ZNF638 Zinc finger protein 638 in Sus scrofa [A0A287BIY9]

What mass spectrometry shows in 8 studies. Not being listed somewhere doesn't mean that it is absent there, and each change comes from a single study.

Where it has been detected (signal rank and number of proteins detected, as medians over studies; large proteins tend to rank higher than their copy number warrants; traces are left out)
ileal contents | rank 140 of 270 (1 study)
pancreas | rank 2800 of 6500 (2 studies, 2200 to 3400)
granulosa cells | rank 2800 of 4300 (1 study)
endometrium | rank 3100 of 5100 (1 study)
pancreatic ductal organoids | rank 4000 of 8300 (1 study)
lung | rank 4000 of 6100 (1 study)
anterior pituitary cells | rank 4400 of 6400 (1 study)